# Lipids and acylcarnitines in serum of multiparous Simmental dairy cows on day 14, control feed

Serum came from early-lactation Simmental cows that had calved more than once, sampled in the moderate-grain phase of the trial and fed without additive. Flow-injection tandem mass spectrometry with a targeted kit measured cholesteryl esters, phosphatidylcholines, sphingomyelins, ceramides, glycerides and acylcarnitines. This method resolves lipids only to sum composition or to one fatty acyl chain.

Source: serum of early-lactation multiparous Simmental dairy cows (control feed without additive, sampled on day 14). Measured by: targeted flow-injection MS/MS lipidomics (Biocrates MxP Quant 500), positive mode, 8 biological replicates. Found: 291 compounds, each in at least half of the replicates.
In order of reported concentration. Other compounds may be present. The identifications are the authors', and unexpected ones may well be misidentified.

compound	detected in
CE 18:2	8/8
PC 36:2	8/8
CE 18:3	8/8
PC 34:2	8/8
SM 34:0;O2	8/8
PC 36:1	8/8
PC 36:3	8/8
PC 34:1	8/8
PC 38:3	8/8
CE 16:0	8/8
CE 15:0	8/8
CE 16:1	8/8
PC 38:4	8/8
PC O-34:3	8/8
PC O-36:2	8/8
SM 42:0;O2	8/8
PC 32:3	8/8
PC 36:4	8/8
PC O-34:2	8/8
PC 34:3	8/8
CE 20:5	8/8
CE 20:4	8/8
CE 18:1	8/8
PC O-36:1	8/8
SM 32:1;O3	8/8
LPC 18:2	8/8
PC 38:5	8/8
PC O-34:1	8/8
CE 14:0	8/8
PC 40:5	8/8
SM 40:1;O3	8/8
CE 17:1	8/8
SM 34:1;O2	8/8
LPC 18:0	8/8
PC 40:4	8/8
SM 36:0;O2	8/8
LPC 16:0	8/8
PC O-36:3	8/8
PC 32:2	8/8
SM 34:1;O3	8/8
LPC 18:1	8/8
PC O-32:2	8/8
PC 32:1	8/8
PC O-36:4	8/8
PC 32:0	8/8
PC 40:3	8/8
PC 36:0	8/8
CE 20:3	8/8
SM 42:1;O2	8/8
PC 38:1	8/8
PC 36:5	8/8
TG 18:2_36:3	8/8
TG 20:1_31:0	8/8
DG 16:0_16:0	8/8
PC 34:4	8/8
PC O-32:1	8/8
PC O-38:3	8/8
CE 17:0	8/8
TG 18:2_36:4	8/8
TG 18:1_34:1	8/8
SM 40:2;O3	8/8
PC O-36:5	8/8
TG 18:1_36:3	8/8
PC O-38:2	8/8
PC 38:0	8/8
LPC 28:0	8/8
PC O-38:4	8/8
TG 18:1_36:2	8/8
PC 28:1	8/8
SM 36:1;O2	8/8
PC O-38:6	8/8
PC O-38:1	8/8
PC O-38:5	8/8
PC O-34:0	8/8
TG 18:1_36:4	8/8
TG 16:0_34:1	8/8
TG 18:2_36:2	8/8
PC 30:0	8/8
PC 38:6	8/8
TG 18:2_31:0	8/8
PC 40:6	8/8
TG 18:1_36:1	8/8
PC 26:0	8/8
TG 18:1_32:0	8/8
TG 16:0_36:2	8/8
TG 16:0_34:0	8/8
TG 16:0_32:0	8/8
TG 18:1_36:0	8/8
PC O-36:0	8/8
LPC 20:3	8/8
DG 16:1_18:1	8/8
PC O-38:0	8/8
PC 36:6	8/8
TG 18:1_34:2	8/8
TG 18:0_32:0	8/8
CE 18:0	8/8
LPC 28:1	8/8
TG 18:2_34:1	8/8
LPC 26:0	8/8
TG 18:2_34:2	8/8
CE 15:1	8/8
TG 16:0_36:3	8/8
PC O-40:5	8/8
TG 18:0_36:2	8/8
Carnitine	8/8
TG 20:0_34:1	8/8
CE 22:6	7/8
PC O-30:1	8/8
LPC 14:0	8/8
TG 16:0_34:2	8/8
LPC 20:4	8/8
TG 18:1_31:0	8/8
SM 42:1;O3	8/8
TG 16:0_32:1	8/8
TG 18:1_33:0	8/8
PC O-40:4	8/8
TG 18:0_36:1	8/8
TG 18:1_32:1	8/8
TG 16:0_36:4	8/8
TG 18:0_36:3	8/8
TG 18:2_34:0	8/8
TG 18:0_34:2	8/8
PC O-40:3	8/8
TG 18:2_36:1	8/8
TG 14:0_34:0	8/8
TG 18:1_30:0	8/8
LPC 17:0	8/8
TG 16:0_33:1	8/8
PC O-40:2	8/8
TG 18:0_30:0	7/8
PC 42:5	8/8
TG 18:0_32:1	8/8
PC O-30:0	8/8
PC O-40:6	8/8
TG 18:1_33:1	8/8
TG 16:1_34:1	8/8
TG 18:2_36:0	8/8
TG 16:1_32:1	8/8
LPC 16:1	8/8
TG 16:1_32:0	8/8
TG 16:0_35:1	8/8
TG 14:0_34:1	8/8
DG 16:0_20:0	7/8
LPC 26:1	8/8
PC O-42:0	8/8
CE 20:1	5/8
TG 18:0_36:4	8/8
TG 16:1_34:0	8/8
TG 18:0_38:7	7/8
TG 17:0_34:1	8/8
TG 16:0_38:7	8/8
TG 16:0_38:1	8/8
CE 22:5	8/8
DG 18:2_18:2	6/8
Hex3Cer 18:1;O2/16:0	8/8
CE 14:1	7/8
PC O-42:5	8/8
TG 16:1_33:1	8/8
DG 18:1_18:2	6/8
TG 18:2_32:0	6/8
Hex2Cer 18:1;O2/16:0	8/8
CAR 2:0	8/8
TG 16:1_34:2	8/8
TG 14:0_36:1	8/8
TG 18:3_34:0	7/8
TG 18:1_30:1	7/8
TG 18:1_34:3	8/8
DG 16:0_18:1	7/8
PC O-30:2	8/8
TG 16:0_32:2	6/8
TG 16:1_36:2	7/8
PC 40:2	8/8
PC O-40:1	8/8
LPC 24:0	8/8
TG 18:2_32:1	7/8
TG 18:2_33:0	7/8
TG 18:0_30:1	7/8
PC 42:6	8/8
TG 18:1_38:7	8/8
TG 16:1_30:1	6/8
TG 16:1_36:1	6/8
TG 18:0_34:3	6/8
DG 18:1_22:6	7/8
TG 16:0_34:3	6/8
TG 18:1_32:2	7/8
TG 16:0_35:2	7/8
PC O-42:1	8/8
TG 18:1_26:0	8/8
DG 18:1_20:0	8/8
TG 18:1_36:5	8/8
TG 14:0_36:2	5/8
TG 18:2_30:0	6/8
TG 14:0_34:2	6/8
PC O-42:3	8/8
TG 16:0_33:2	6/8
TG 20:5_34:1	8/8
TG 18:3_34:1	6/8
Cer 18:1;O2/23:0	8/8
SM 44:0;O2	8/8
TG 16:1_36:3	8/8
PC 40:1	8/8
CAR 12:0;DC	8/8
PC O-42:4	8/8
TG 16:0_38:2	6/8
HexCer 18:1;O2/24:1	6/8
Cer 18:1;O2/24:0	7/8
PC O-42:2	8/8
TG 18:1_33:2	6/8
PC 24:0	8/8
TG 17:1_34:1	5/8
PC 42:4	8/8
TG 18:2_35:1	7/8
TG 16:1_32:2	5/8
TG 18:2_30:1	6/8
PC 30:2	8/8
TG 22:5_32:0	6/8
PC 42:2	8/8
TG 18:3_32:0	6/8
TG 18:1_35:2	6/8
TG 14:0_35:1	7/8
DG 14:0_20:0	8/8
TG 18:2_33:1	5/8
TG 18:3_36:2	7/8
TG 16:0_38:3	7/8
TG 18:1_28:1	4/8
CAR 3:0	8/8
Cer 18:1;O2/16:0	8/8
CAR 10:2	8/8
SM 44:1;O2	7/8
TG 17:1_32:1	5/8
Cer 18:1;O2/24:1	7/8
TG 18:1_38:5	5/8
DG 18:1_18:1	8/8
TG 18:0_32:2	5/8
TG 17:0_32:1	4/8
PC O-44:3	8/8
PC 42:1	8/8
TG 17:0_34:2	4/8
PC 42:0	8/8
TG 18:2_33:2	5/8
TG 18:0_36:5	5/8
PC O-44:4	8/8
TG 18:3_36:1	4/8
PC O-44:5	8/8
Hex3Cer 18:1;O2/18:0	5/8
PC O-44:6	7/8
Cer 18:1;O2/22:0	6/8
HexCer 18:1;O2/24:0	7/8
TG 14:0_36:3	4/8
TG 20:1_24:3	4/8
HexCer 18:1;O2/16:0	6/8
CAR 8:0	8/8
TG 18:3_36:3	4/8
Cer 18:1;O2/25:0	5/8
DG 18:1_18:4	5/8
TG 18:2_34:3	4/8
CAR 10:0	8/8
CAR 5:0	8/8
Hex2Cer 18:1;O2/18:0	5/8
Cer 18:1;O2/18:0	5/8
CAR 12:0	8/8
CAR 4:0	7/8
CAR 3:0;OH	5/8
Hex2Cer 18:1;O2/24:0	4/8
CAR 10:1	8/8
DG 18:1_20:1	4/8
CAR 5:0;DC or CAR 6:0;OH	5/8
Hex2Cer 18:1;O2/24:1	4/8
CAR 18:1	8/8
CAR 14:0	8/8
CAR 12:1	8/8
CAR 5:0;OH or CAR 4:0;DC;Me	5/8
Cer 18:0;O2/18:0	5/8
CAR 14:2	8/8
CAR 16:0	8/8
CAR 6:0 or CAR 4:1;DC	6/8
CAR 18:0	8/8
CAR 5:0;DC;Me	7/8
CAR 9:0	8/8
CAR 3:0;O2 or CAR 4:0;O	7/8
CAR 16:0;OH	8/8
CAR 18:2	6/8
CAR 18:1;OH	8/8
CAR 16:1	7/8
CAR 7:0;DC	7/8
CAR 14:2;OH	8/8
CAR 16:2;OH	8/8
CAR 16:2	7/8
CAR 14:1;OH	8/8
CAR 16:1;OH	8/8
CAR 14:1	8/8

Cholesteryl linoleate (CE 18:2) is the leading species, followed by PC 36:2 and cholesteryl linolenate (CE 18:3). The prominence of linolenate reflects the forage-rich diet of ruminants. Further phosphatidylcholines with 34 and 36 carbons and the sphingomyelin SM 34:0;O2 follow, while most acylcarnitine species sit near the bottom of the list.